Title: Golim4 (Golgi integral membrane protein 4), Mus musculus

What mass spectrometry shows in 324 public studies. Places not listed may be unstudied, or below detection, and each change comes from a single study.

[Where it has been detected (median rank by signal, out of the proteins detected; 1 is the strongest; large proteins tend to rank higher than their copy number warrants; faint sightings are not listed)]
- mast cells: #540 of 6600 (1 study)
- fibroblasts: #660 of 7900 (1 study)
- colon epithelium (Mus musculus with Citrobacter rodentium): #660 of 6300 (1 study)
- hepatoma cells: #1200 of 8600 (1 study)
- glomeruli: #1400 of 9700 (1 study)
- Purkinje cells: #730 of 2600 (1 study)
- podocytes: #1100 of 5500 (2 studies, 240 to 2000)
- bone marrow neutrophils: #960 of 4000 (3 studies, 940 to 1500)
- cardiac endothelial cells: #750 of 2100 (1 study)
- blood myeloid cells: #1300 of 6000 (1 study)
- lung neutrophils: #1100 of 4200 (1 study)
- hepatocytes: #1400 of 6600 (3 studies, 850 to 2600)
- pancreatic islets: #1300 of 5700 (6 studies, 690 to 1800)
- Hoxb8-derived neutrophils: #1100 of 3900 (1 study)
- lung fibroblasts: #1500 of 7100 (1 study)
- pancreatic cancer cells: #1500 of 7100 (1 study)
- dorsal root ganglion: #1600 of 7900 (3 studies, 1600 to 3000)
- J774A.1 cells: #1400 of 5900 (1 study)
- RAW264.7 cells: #1500 of 6200 (1 study)
- tenocytes: #1500 of 6200 (1 study)
- mesangial cells: #1100 of 3500 (1 study)
- KP-1 cells: #1200 of 3600 (1 study)
- B16-F10 cells: #1700 of 7400 (1 study)
- glomerular endothelial cells: #1300 of 4000 (1 study)
- small intestine: #1400 of 5200 (1 study)
- gastric epithelial cells: #1300 of 4400 (1 study)
- superior mesenteric artery: #1000 of 2400 (1 study)
- proximal colon: #1600 of 5900 (1 study)
- pericytes: #1500 of 5000 (1 study)
- embryonic fibroblasts: #1700 of 6400 (20 studies, middle half 1300 to 2300)
- glomerulus: #1600 of 5100 (4 studies, 1300 to 2800)
- GT1-7 cells: #1300 of 3700 (1 study)
- MIN6 cells: #1600 of 5600 (2 studies, 720 to 2500)
- thoracic aorta: #1900 of 7900 (1 study)
- colon epithelial cells: #1500 of 4700 (5 studies, 1200 to 2500)
- calvarial osteoblasts: #1600 of 4800 (1 study)
- cerebrospinal fluid: #1000 of 2000 (2 studies)
- large intestine: #2000 of 7300 (1 study)
- ML-1 cells: #2000 of 7000 (1 study)
- induced regulatory T cells: #1500 of 3800 (1 study)
- pulmonary artery smooth muscle cells: #1100 of 2200 (1 study)
- bone marrow: #1600 of 4400 (4 studies, 1100 to 3100)
- forebrain: #2100 of 7600 (1 study)
- lung tumor-derived cells: #1000 of 1800 (1 study)
- distal colon: #1900 of 6000 (1 study)
- back skin: #1500 of 3600 (1 study)
- NCU10K cells: #1500 of 3600 (1 study)
- ileum: #2000 of 6100 (1 study)
- embryo head: #2200 of 7400 (1 study)
- immortalized bone marrow-derived macrophages: #1800 of 5100 (1 study)
- KPK cells: #1600 of 3700 (1 study)
- skin fibroblasts: #1900 of 5400 (1 study)
- C2C12 myotubes: #1900 of 5300 (2 studies, 740 to 3000)
- brain endothelial cells: #1700 of 4300 (5 studies, 1000 to 3800)
- colon (Mus musculus with Citrobacter rodentium): #1800 of 4700 (1 study)
- osteoclasts: #1600 of 3400 (1 study)
- Neuro-2a cells: #2200 of 6900 (3 studies, 1900 to 3500)
- cardiac outflow tract: #2100 of 6200 (1 study)
- aorta: #1800 of 4600 (2 studies, 1600 to 2100)
- colon absorptive progenitor cells: #1100 of 1600 (1 study)
- pancreatic ductal adenocarcinoma xenograft (Homo sapiens with Mus musculus): #1500 of 2800 (1 study)
- colon: #2500 of 7500 (5 studies, 1700 to 4300)
- cortical astrocytes: #2300 of 6500 (1 study)
- peritoneal mast cells: #2000 of 4700 (1 study)
- forepaw: #1700 of 3500 (1 study)
- pancreatic epithelial cells: #2200 of 5400 (1 study)
- posterior presomitic mesoderm: #2600 of 7400 (1 study)
- synovial fluid cells: #1700 of 3100 (1 study)
- gonadal adipose tissue: #2400 of 6400 (1 study)
- femur: #2400 of 6200 (1 study)
- diaphragm: #2400 of 6100 (1 study)
- TtT/GF cells: #1400 of 2000 (1 study)
- NSC-34 cells: #2500 of 6300 (1 study)
- submandibular gland: #1900 of 3900 (1 study)
- B cells: #2700 of 7500 (1 study)
- lineage-negative bone marrow cells: #2000 of 4000 (1 study)
- primary neurons: #3000 of 9200 (1 study)
- kidney glomerulus: #2900 of 8800 (1 study)
- subcutaneous white adipose tissue: #2500 of 6100 (3 studies, 1800 to 3800)
- tendon: #1900 of 3600 (1 study)
- retina: #2700 of 7300 (3 studies, 1700 to 4200)
- astrocytes: #2500 of 6200 (1 study)
- BMA3.1A7 cells: #2400 of 5500 (1 study)
- somites: #2800 of 7500 (1 study)
- liver: #2400 of 5300 (66 studies, middle half 1900 to 3000)
- NIH-3T3 cells: #2400 of 5300 (6 studies, 1500 to 3300)
- AML12 cells: #2500 of 5600 (2 studies, 2100 to 2800)
- spinal cord macrophages: #3000 of 8400 (1 study)
- anterior presomitic mesoderm: #2900 of 7500 (1 study)
- bone marrow-derived macrophages: #2700 of 6400 (2 studies, 2600 to 2700)
- hematopoietic progenitor cells: #2700 of 6600 (1 study)
- lung: #2600 of 6000 (14 studies, middle half 2300 to 3800)
- liver endothelial cells: #2200 of 4100 (1 study)
- forearm bone: #2700 of 6400 (1 study)
- nucleus pulposus: #2200 of 4300 (1 study)
- Th17 cells: #2700 of 6000 (1 study)
- CD8+ T cells: #2900 of 6900 (5 studies, 2000 to 4400)
- intestinal epithelial cells: #2900 of 7300 (1 study)
- primary myoblasts: #2500 of 5000 (2 studies, 2200 to 2800)
- left atrium: #2600 of 5500 (1 study)
- alveolar type 2 cells: #2100 of 3700 (1 study)
- B16 cells: #2600 of 5600 (1 study)
- pelvis: #2700 of 6100 (1 study)
- small intestine epithelium: #2400 of 4900 (1 study)
- bEnd.3 cells: #2600 of 5300 (2 studies, 1900 to 3300)
- iKras PDAC cells: #2600 of 5100 (1 study)
- right atrium: #2700 of 5500 (1 study)
- neural stem cells: #2300 of 4000 (3 studies, 1500 to 3600)
- mammary xenograft tumor (Homo sapiens with Mus musculus): #3300 of 8100 (1 study)
- MH22a cells: #2900 of 6300 (1 study)
- skeletal muscle: #3000 of 6500 (3 studies, 2300 to 5500)
- sublingual gland: #2300 of 3900 (1 study)
- intestine: #3300 of 7800 (2 studies, 3000 to 3700)
- intestinal crypts: #2300 of 3800 (2 studies, 2200 to 2400)
- MutuDC cells: #3000 of 6400 (1 study)
- skin: #2800 of 5500 (2 studies, 1600 to 4000)
- natural killer cells: #2600 of 4600 (1 study)
- cortical neurons: #2900 of 6000 (3 studies, 2900 to 3200)
- E0771 cells: #2900 of 6000 (1 study)
- C2C12 cells: #3200 of 7200 (1 study)
- CLU177 cells: #2500 of 4100 (1 study)
- epididymal white adipose tissue: #3000 of 6200 (3 studies, 3000 to 3500)
- spinal cord stem cell cultures: #2700 of 4900 (1 study)
- cecum: #2500 of 4200 (1 study)
- Y1 cells: #2300 of 3400 (1 study)
- lung tumor: #2700 of 5000 (2 studies, 2700 to 2800)
- intestinal organoids: #2600 of 4600 (1 study)
- liver sinusoidal endothelial cells: #3200 of 6500 (1 study)
- bone marrow inflammatory monocytes: #3200 of 6700 (1 study)
- muscle: #2400 of 3500 (1 study)
- paw skin: #3300 of 6900 (2 studies, 3200 to 3500)
- blood progenitor cells: #3600 of 8300 (1 study)
- gonadal white adipocytes: #3500 of 7600 (1 study)
- stomach: #3500 of 7700 (3 studies, 2400 to 4300)
- heart left ventricle: #2900 of 5100 (1 study)
- microglia: #3400 of 7200 (4 studies, 3000 to 5200)
- small cell lung cancer cells: #3100 of 5700 (1 study)
- MEF cells: #2900 of 5100 (1 study)
- spinal cord neural stem cells: #3000 of 5400 (1 study)
- peritoneal exudate cells: #2800 of 4700 (1 study)
- cytotoxic T cells: #3300 of 6300 (2 studies, 3100 to 3400)
- spinal cord: #3600 of 6900 (1 study)
- T-cell blasts: #2800 of 4100 (1 study)
- sciatic nerve: #3700 of 7100 (2 studies, 3200 to 4200)
- circle of Willis: #2800 of 4000 (1 study)
- visceral adipose tissue: #4100 of 8700 (1 study)
- peritoneal macrophages: #3700 of 6800 (1 study)
- AML cells: #3300 of 5600 (1 study)
- calvaria: #3000 of 4600 (1 study)
- pancreatic cancer organoids: #3200 of 5100 (1 study)
- subcutaneous adipose tissue: #4300 of 8700 (1 study)
- kidney: #3800 of 6800 (5 studies, 2300 to 4600)
- muscle stem cells: #3500 of 5900 (2 studies, 2400 to 4600)
- liver-recruited macrophages: #3100 of 4600 (1 study)
- mIMCD-3 cells: #3100 of 4700 (1 study)
- ovary: #3900 of 6900 (2 studies, 3800 to 3900)
- brown adipose tissue: #3800 of 6600 (2 studies, 3100 to 4500)
- head: #3500 of 5800 (1 study)
- right ventricle: #3300 of 5100 (1 study)
- Ba/F3 cells: #3400 of 5300 (2 studies, 3400 to 3500)
- BV-2 cells: #4000 of 7100 (2 studies, 2900 to 5100)
- heart: #3800 of 6200 (4 studies, 2200 to 4600)
- N9 microglia: #4000 of 6300 (1 study)
- Hepa 1-6 cells: #4400 of 7800 (1 study)
- brain: #4200 of 7000 (6 studies, 2500 to 5600)
- embryonic cerebral cortex: #4000 of 6200 (2 studies, 3300 to 4700)
- spleen: #4500 of 7500 (7 studies, 2000 to 5400)
- LM3 cells: #4000 of 5800 (1 study)
- splenic red pulp macrophages: #4300 of 6400 (1 study)
- cultured microglia: #4600 of 7000 (1 study)
- IMG microglial cells: #5000 of 7700 (2 studies, 4800 to 5100)
- T cells: #5000 of 7400 (1 study)
- Th2 cells: #4900 of 7100 (1 study)
- pancreas: #5400 of 7900 (1 study)
- hippocampus: #5800 of 8400 (1 study)

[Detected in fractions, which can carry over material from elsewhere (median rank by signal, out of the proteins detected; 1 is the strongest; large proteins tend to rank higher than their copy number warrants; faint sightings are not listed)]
- COPI vesicles: #89 of 560 (1 study)
- T-cell blasts, exosomes: #220 of 3100 (1 study)
- intestine, integral membranes: #230 of 1900 (1 study)
- T-cell blasts, T-cell immunological synaptosomes: #340 of 3300 (1 study)
- prostate dorsolateral lobe, extracellular matrix: #290 of 1200 (1 study)
- urinary bladder, integral membranes: #420 of 1800 (1 study)
- adipocytes, extracellular vesicles: #420 of 1800 (1 study)
- neocortex, polysomes: #500 of 2000 (1 study)
- embryonic fibroblasts, membranes: #710 of 3700 (1 study)
- 8661 pancreatic cancer cells, culture medium: #610 of 2600 (1 study)
- liver, mitochondria: #540 of 2000 (1 study)
- pancreas, soluble fraction: #850 of 4000 (1 study)
- liver, nuclear extract: #1100 of 6500 (1 study)
- spleen, integral membranes: #640 of 2200 (1 study)
- brain microvessels, microvascular fragments: #1500 of 9100 (1 study)
- C2C12 cells, nucleus: #1300 of 5800 (1 study)
- lung, nuclear extract: #1600 of 7400 (1 study)
- bone marrow, membranes: #2000 of 8900 (1 study)
- liver, cytoplasm: #1900 of 6600 (1 study)

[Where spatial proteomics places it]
- Golgi apparatus: kidney
- golgi apparatus: liver

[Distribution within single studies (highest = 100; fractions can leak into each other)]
- left atrium 100, right atrium 89, right ventricle 41, left ventricle 13
- podocytes 100, mesangial cells 12, glomerular endothelial cells 11
- liver 100, brain 44, kidney 38
- liver 100, kidney 38, brain 31
- liver 100, small intestine 86, bone marrow 82, large intestine 74, down to brain 30
- dorsal root ganglion 100, paw skin 67, sciatic nerve 27, dorsal spinal cord 9
- fractions of neural stem cells: whole 100, nucleus 78, cytosol 34
- fractions of 4T1 cells: motile vesicles 100, 2800 g pellet 69, blebbisomes 28, small extracellular vesicles 15, down to large extracellular vesicles 14

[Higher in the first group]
- obese vs lean mice, ultracentrifugation-isolated AdEVs, in adipocyte-derived extracellular vesicles from epididymal white adipose tissue of male C57BL/6J mice, isolated by ultracentrifugation: 1.5-fold (n=4)
- obese vs lean mice, SEC-isolated AdEVs, in adipocyte-derived extracellular vesicles from epididymal white adipose tissue of male C57BL/6J mice, isolated by size-exclusion chromatography: 2-fold (n=4)
- high-fat diet vs normal chow diet, in aorta arch of adult male Ldlr-/- mice: 2.1-fold (n=5)
- activated vs naive, in primary B cells from mouse lymph nodes: quantified only in Activated control (n=3)
- anti-CD40 (40 h) vs naive, in B cells purified from lymph nodes of adult C57BL/6 mice: quantified only in CD40 (n=3)
- anti-IgM + IL-4 (40 h) vs naive, in B cells purified from lymph nodes of adult C57BL/6 mice: quantified only in IgM + IL-4 (n=3)
- CD3/CD28 activation for 48 h vs non-stimulated, empty vector, in primary CD4+ T cells from mice transduced with an empty vector: 1.9-fold (n=4)
- CD3/CD28 stimulation for 48 h vs not stimulated, Foxk1 knockout, in CD8+ T cells from wild-type mice: 2-fold (n=4)
- CYLD-deficient vs wild-type, day 3 of reprogramming, in mouse embryonic fibroblasts and early iPSC colonies during reprogramming with Yamanaka factors: 1.8-fold (n=3)
- Lonp1 siRNA knockdown (48 h) vs non-targeting siRNA, in immortalized mouse embryonic fibroblasts: 1.5-fold (n=3)
- 1.5 mM IMT (48 h) vs untreated control, in mouse embryonic fibroblasts: 1.9-fold (n=4)
- 4 weeks high-fat diet then 4 weeks chow vs 8 weeks regular chow, in epididymal visceral white adipose tissue of mice: 4.2-fold (n=5)
- 96 h vs 0 h, in mouse embryonic stem cell-derived gastruloids: 2.4-fold (n=3)
- 120 h vs 0 h, in mouse embryonic stem cell-derived gastruloids: 2.6-fold (n=3)
- transverse aortic constriction (7 days) vs sham surgery (7 days), in heart tissue of adult mice: 1.6-fold (n=4)
- AAV wild-type Rbm20 vs PBS, in wild-type mice, in hearts of mice: 1.5-fold (n=4)
- day 4 neutrophils vs day 0 progenitors, control cells, in neutrophils differentiated from mouse Hoxb8 cells for 4 days vs mouse Hoxb8 cell-derived progenitors, before differentiation: 8.7-fold (n=3)
- Pam3CSK4 (100 ng/mL, 6 h) vs untreated, in immortalized bone-marrow-derived macrophages from mice: 3.8-fold (n=3)
- transfected Kdo2-lipid A (1 ng/mL, 24 h) vs untreated, in immortalized bone-marrow-derived macrophages from mice: 4.3-fold (n=3)
- Pam3CSK4 priming then transfected lipid IVa vs untreated, in immortalized bone-marrow-derived macrophages from mice: 5.9-fold (n=3)
- extracellular lipid IVa vs extracellular Kdo2-lipid A (1 ng/mL, 24 h), in immortalized bone-marrow-derived macrophages from mice: 4.4-fold (n=3)
- Slc33a1 knockout with empty vector vs Slc33a1 cDNA add-back, in Slc33a1 knockout KPK mouse lung cancer cells: 1.9-fold (n=3)
- Apc/Smad4 intestinal cancer cachexia vs wild-type littermates, females, in liver of C57BL/6N-background mice: 1.4-fold (n=2)
- Apc/Smad4 intestinal cancer cachexia vs wild-type littermates, males, in liver of C57BL/6N-background mice: 1.6-fold (n=2)
- SEKI melanoma xenograft cachexia vs tumour-free controls, males, in liver of BALB/c nude mice: 1.4-fold (n=2)
- hepatocyte Tsc1 knockout with RagA GTP vs wild type, in livers of adult female mice after 24 h fasting: 1.3-fold (n=4)
- bleomycin vs saline, in Vcan heterozygous mice, in lung tissue of mice: 1.7-fold (n=3)
- IL-4 vs untreated, in cultured primary mouse mast cells: 1.6-fold (n=4)
- IgE and IL-4 vs untreated, in cultured primary mouse mast cells: 1.7-fold (n=4)
- day 21 vs day 7 of osteogenic differentiation, in matrix vesicles isolated from extracellular matrix of MC3T3-E1 mouse osteoblast cultures: 2-fold (n=3)
- valinomycin with oleic acid vs valinomycin alone, in mouse NIH-3T3 fibroblasts: quantified only in Valinomycin + oleic acid (n=3)
- beta-cell Atg7 knockout vs littermate control, in islets of Langerhans from young adult mice: 1.5-fold (n=3)
- DMXAA (4 h) vs DMSO, in serum-free conditioned medium of mouse RAW264.7 macrophage cells: 4-fold (n=3)
- high-fat diet, L-NAME and chronic hypoxia vs standard chow diet, in right ventricle of adult mice: 2-fold (n=4)
- chronic hypoxia vs standard chow diet (normoxia), in right ventricle of adult mice: 1.6-fold (n=4)

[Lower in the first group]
- trametinib plus nintedanib (3 days) vs untreated, in secreted proteins in concentrated culture supernatant of mouse 9091 pancreatic cancer cells: 2.7-fold (n=3)
- trametinib plus nintedanib (7 days) vs untreated, in secreted proteins in concentrated culture supernatant of mouse 9091 pancreatic cancer cells: 2-fold (n=3)
- TLR9 ligand added vs none, in wild-type B cells stimulated with anti-IgM and anti-CD40, in splenic CD23+ B cells from mice, purified and stimulated in vitro: 1.8-fold (n=4)
- TLR9 ligand added vs none, in Rock1 knockout B cells stimulated with anti-IgM and anti-CD40, in splenic CD23+ B cells from mice, purified and stimulated in vitro: 1.9-fold (n=4)
- quizartinib (24 h) vs untreated, in mouse Ba/F3 cells expressing FLT3-ITD with the insertion in the juxtamembrane domain: 1.9-fold (n=4)
- GATA-2 -77 enhancer mutant vs wild type, in FACS-sorted blood progenitor cells from mice: 1.7-fold (n=3)
- day 3 vs day 0 of reprogramming, wild-type, in mouse embryonic fibroblasts and early iPSC colonies during reprogramming with Yamanaka factors: 2.5-fold (n=3)
- day 3 vs day 0 of reprogramming, CYLD-deficient, in mouse embryonic fibroblasts and early iPSC colonies during reprogramming with Yamanaka factors: 1.9-fold (n=3)
- 4 weeks vs 1 week of age, in kidney of C57BL/6J mice: 3.5-fold (n=10)
- NPLC0393 vs no NPLC0393, both with CCl4, in liver of male C57BL/6 mice: 1.3-fold (n=3)
- 4 weeks vs 1 week of age, in liver of C57BL/6J mice: 1.6-fold (n=10)
- long-acting glucagon analogue vs vehicle, chow diet, in liver of mice: 1.7-fold (n=4)
- 450 mOsm/l medium vs 350 mOsm/l control, both at 37 °C, in quiescent primary lung fibroblasts from mice, grown to confluence in culture: 1.5-fold (n=2)
- low arginine vs normal arginine medium, both with DMSO, in mouse MBEC4 brain microvascular endothelial cells: 1.6-fold (n=3)
- low arginine vs normal arginine medium, both with GCN2iB, in mouse MBEC4 brain microvascular endothelial cells: 1.5-fold (n=3)
- lean-mouse adipocyte EVs (SEC) vs vehicle, in SILAC heavy-labelled mouse MIN6 insulinoma cells: 1.7-fold (n=4)
- bafilomycin A1 vs mock, in MutuDC dendritic cell line from mouse: 1.6-fold (n=3)
- BB94 vs DMSO, in conditioned medium of cultured pancreatic cancer cells derived from KPCP mouse tumors: 2-fold (n=3)
- 14-week-old vs 4-week-old females, in sciatic nerve of C57BL/6J mice: 1.7-fold (n=3)
- imiquimod with vehicle gel vs vehicle gel only, in back skin of adult mice: 1.6-fold (n=6)

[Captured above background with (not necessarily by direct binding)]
- hydroxylamine-treated vs no-hydroxylamine control, untreated cells, in acyl-biotin exchange pull-downs from immortalized mouse bone marrow-derived macrophages: quantified only in untreated HA+ (n=3)
- hydroxylamine-treated vs no-hydroxylamine control, LPS-stimulated cells, in acyl-biotin exchange pull-downs from immortalized mouse bone marrow-derived macrophages: quantified only in LPS HA+ (n=3)
- LysoTag (L+) lysosome IP vs control (L-) IP, in lysosome immunoprecipitates from liver of adult mice: 77-fold (n=3)

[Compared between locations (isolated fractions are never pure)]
- MoVes vs small EVs, in extracellular vesicles from mouse 4T1 breast cancer cells: 7.4-fold higher (n=3)
- MoVes vs large EVs, in extracellular vesicles from mouse 4T1 breast cancer cells: 6.4-fold higher (n=3)
- secretory progenitors and deep crypt secretory cells vs stem cells, in Mus musculus: 2.2-fold higher (n=3)
- dorsal spinal cord vs dorsal root ganglia, in Mus musculus: 10-fold lower (n=6)
- kidney vs liver, ZT4, in Mus musculus nuclear extract: 4-fold lower (n=3)
- kidney vs liver, ZT7, in Mus musculus nuclear extract: 3.5-fold lower (n=3)
- kidney vs liver, ZT10, in Mus musculus nuclear extract: 5.6-fold lower (n=3)
- left atrium vs left ventricle, in heart tissue of mice: 7-fold higher (n=3)
- liver vs brain, in Mus musculus: 2.3-fold higher (n=2)
- liver vs brain, in Mus musculus: 3.2-fold higher (n=2)
- nucleus vs cytosol, in mouse neural stem cells: 2.1-fold higher (n=4)
- sorted mast cells vs total peritoneal exudate cells, in Mus musculus: 3.3-fold higher (n=6)
- podocytes vs endothelial cells, in Mus musculus: 7.5-fold higher (n=5)
- right atrium vs right ventricle, in heart tissue of mice: 2.2-fold higher (n=3)
- TIS vs parental cell lysate, in Mus musculus T-cell blasts: 57-fold higher (n=3)
- exosomes vs parental cell lysate, in Mus musculus T-cell blasts: 53-fold higher (n=3)
- CD8+ vs CD4+ T-cell blast lysate, in Mus musculus T-cell blasts: 2.4-fold higher (n=3)
- tendon vs muscle-tendon junction, in soleus muscle of mice, dissected into parts: 6.6-fold higher (n=4)

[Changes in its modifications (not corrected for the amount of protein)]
- S272 phosphorylation (Q8BXA1): TNF vs untreated, both insulin-stimulated, in mouse 3T3-L1 adipocytes differentiated in culture: 1.6-fold higher (n=4)
- S272 phosphorylation (Q8BXA1): dexamethasone vs untreated, both unstimulated, in mouse 3T3-L1 adipocytes differentiated in culture: 2.3-fold lower (n=4)
- S328 phosphorylation (Q8BXA1): 32 °C vs 37 °C, both in 350 mOsm/l medium, in quiescent primary lung fibroblasts from mice, grown to confluence in culture: 1.9-fold higher (n=2)
- S328 phosphorylation (Q8BXA1): Fgfr2 lacking exon 18 overexpression vs GFP, in mouse NMuMG mammary epithelial cells stably expressing the indicated construct: 2.8-fold lower (n=4)
- S328 phosphorylation (Q8BXA1): Fgfr2 lacking exon 18 vs full-length Fgfr2, in mouse NMuMG mammary epithelial cells stably expressing the indicated construct: 2.1-fold lower (n=4)
- S328 phosphorylation (Q8BXA1): Fgfr2 lacking exon 18 fused to Bicc1 vs full-length Fgfr2 fused to Bicc1, in mouse NMuMG mammary epithelial cells stably expressing the indicated construct: 2-fold lower (n=3)
- S359 O-GalNAc glycosylation (Q8BXA1): Galnt3 knockout vs wild type, in submandibular gland of six-month-old female mice: 1.6-fold higher (n=2)
- S359 O-GalNAc glycosylation (Q8BXA1): Galnt3 knockout vs wild type, in submandibular gland of six-month-old male mice: 1.5-fold higher (n=2)
- S540 phosphorylation (Q8BXA1): TNF vs untreated, both insulin-stimulated, in mouse 3T3-L1 adipocytes differentiated in culture: 1.7-fold higher (n=4)
- S540 phosphorylation (Q8BXA1): TNF vs untreated, both unstimulated, in mouse 3T3-L1 adipocytes differentiated in culture: 1.7-fold higher (n=4)
- S540 phosphorylation (Q8BXA1): 450 mOsm/l medium vs 350 mOsm/l control, both at 37 °C, in quiescent primary lung fibroblasts from mice, grown to confluence in culture: 1.7-fold lower (n=2)
- S540 phosphorylation (Q8BXA1): 32 °C vs 37 °C, both in 350 mOsm/l medium, in quiescent primary lung fibroblasts from mice, grown to confluence in culture: 1.7-fold higher (n=2)
- S546 phosphorylation (Q8BXA1): 450 mOsm/l medium vs 350 mOsm/l control, both at 37 °C, in quiescent primary lung fibroblasts from mice, grown to confluence in culture: 1.6-fold lower (n=2)
- S546 phosphorylation (Q8BXA1): 32 °C vs 37 °C, both in 350 mOsm/l medium, in quiescent primary lung fibroblasts from mice, grown to confluence in culture: 2.9-fold higher (n=2)
- T236 O-GalNAc glycosylation (Q8BXA1): Galnt3 knockout vs wild type, in submandibular gland of six-month-old male mice: 2.2-fold higher (n=2)
- T603 phosphorylation (Q8BXA1): 450 mOsm/l medium vs 350 mOsm/l control, both at 37 °C, in quiescent primary lung fibroblasts from mice, grown to confluence in culture: 1.4-fold lower (n=2)
- T603 phosphorylation (Q8BXA1): 32 °C vs 37 °C, both in 350 mOsm/l medium, in quiescent primary lung fibroblasts from mice, grown to confluence in culture: 1.7-fold higher (n=2)
- Y633 phosphorylation (Q8BXA1): 450 mOsm/l medium vs 350 mOsm/l control, both at 37 °C, in quiescent primary lung fibroblasts from mice, grown to confluence in culture: 1.8-fold lower (n=2)
- Y633 phosphotyrosine (Q8BXA1): Fgfr2 lacking exon 18 vs full-length Fgfr2, in mouse NMuMG mammary epithelial cells stably expressing the indicated construct: 23-fold lower (n=3)